## LGALS3 – Galectin, Cavia porcellus

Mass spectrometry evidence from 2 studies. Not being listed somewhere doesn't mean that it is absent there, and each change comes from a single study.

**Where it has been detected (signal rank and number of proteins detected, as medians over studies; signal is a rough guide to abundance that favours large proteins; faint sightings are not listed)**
- sclera: rank 730 of 6100 (1 study)
- choroid: rank 1100 of 6700 (1 study)

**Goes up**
- left ventricle free wall of guinea pig hearts | aortic constriction plus isoproterenol heart failure vs sham control | 2.3x (n=4)